**Mus musculus Apc2 – Adenomatous polyposis coli protein 2**

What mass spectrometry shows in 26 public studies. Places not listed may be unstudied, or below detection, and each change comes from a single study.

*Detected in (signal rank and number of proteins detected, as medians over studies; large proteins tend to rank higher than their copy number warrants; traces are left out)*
• cardiomyocytes: rank 610 of 910 (1 study)
• RAW264.7 cells (Mus musculus with Streptococcus suis): rank 1200 of 2800 (1 study)
• primary neurons: rank 2300 of 9200 (1 study)
• cortical neurons: rank 1800 of 4900 (3 studies, 1400 to 3200)
• cortical GFP-negative cells: rank 2000 of 3900 (2 studies, 1900 to 2000)
• cortical neurons (Mus musculus with West Nile virus): rank 2500 of 4800 (1 study)
• cerebral cortex: rank 3500 of 8600 (1 study)
• brain: rank 4100 of 8900 (4 studies, 3200 to 4100)
• intestinal epithelial cells: rank 4000 of 7300 (1 study)
• thalamus: rank 4600 of 8800 (1 study)
• liver: rank 5300 of 11000 (1 study)
• spinal cord: rank 4500 of 6900 (1 study)
• hippocampal neurons: rank 4900 of 8000 (1 study)
• kidney: rank 5400 of 9000 (2 studies, 4900 to 5900)
• hippocampus: rank 5300 of 7700 (3 studies, 4000 to 5300)

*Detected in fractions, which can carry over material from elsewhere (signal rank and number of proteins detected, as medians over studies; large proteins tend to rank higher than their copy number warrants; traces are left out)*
• striatum, synaptosomes: rank 950 of 7800 (1 study)
• kidney, nuclear extract: rank 2000 of 7200 (1 study)

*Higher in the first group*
• 4 weeks vs 1 week of age — spleen of C57BL/6J mice — 1.6x (n=10)

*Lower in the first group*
• 4 weeks vs 1 week of age — brain of C57BL/6J mice — 1.7x (n=9)

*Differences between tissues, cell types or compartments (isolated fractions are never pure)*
• cerebellum vs hippocampus, males — Mus musculus synaptic membranes — 2.5x lower (n=4)
• GFP-positive interneurons vs GFP-negative cells, both sham — Mus musculus — 3.4x higher (n=6)
• kidney vs brain — Mus musculus — 1.6x lower (n=2)
• kidney vs liver, ZT4 — Mus musculus nuclear extract — 2.2x higher (n=3)
• kidney vs liver, ZT7 — Mus musculus nuclear extract — 3.1x lower (n=3)

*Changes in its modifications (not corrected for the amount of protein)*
• S108 phosphorylation (Q9Z1K7): TrkC D240A;D242A knock-in vs wild type — cortex of 4-6 week-old mice — 1.7x lower (n=4)